# LOC207685 protein (Iglv2), Mus musculus [A4FU62]

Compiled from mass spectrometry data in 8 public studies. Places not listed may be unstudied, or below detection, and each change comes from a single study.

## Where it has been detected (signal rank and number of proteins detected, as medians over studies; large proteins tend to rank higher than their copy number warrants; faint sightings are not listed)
- afferent mesenteric lymph	no. 52 of 330 (1 study)
- efferent mesenteric lymph	no. 55 of 350 (1 study)
- feces (microbial community with Mus musculus)	no. 360 of 750 (1 study)
- blood plasma	no. 540 of 1200 (2 studies, 380 to 700)
- adipose tissue	no. 3100 of 6500 (1 study)
- heart	no. 3000 of 6200 (2 studies, 2900 to 3100)
- gonadal white adipocytes	no. 4600 of 7600 (1 study)